## LOC103690609, NADH dehydrogenase [ubiquinone] 1 beta subcomplex subunit 3, Rattus norvegicus

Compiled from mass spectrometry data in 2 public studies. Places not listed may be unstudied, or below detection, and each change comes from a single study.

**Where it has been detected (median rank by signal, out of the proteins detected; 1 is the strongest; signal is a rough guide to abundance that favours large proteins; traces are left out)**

NR8383 cells: no. 2600 of 6000 (1 study)

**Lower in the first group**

angiotumoroids of primary rat breast tumor cells co-cultured with adipose-derived microvascular fragments in low-attachment culture vs spheroids of primary rat breast tumor cells grown in low-attachment culture; angiotumoroid (tumor cells plus microvascular fragments) vs tumor cell spheroid: quantified only in Tumor spheroid (n=4)
angiotumoroids of primary rat breast tumor cells co-cultured with adipose-derived microvascular fragments in low-attachment culture vs spheroids of rat adipose-derived microvascular fragments grown in low-attachment culture; angiotumoroid (tumor cells plus microvascular fragments) vs microvascular fragment spheroid: quantified only in MVF spheroid (n=4)
rat alveolar macrophage NR8383 cells; iE-DAP with CDX vs iE-DAP alone: 1.7x (n=4)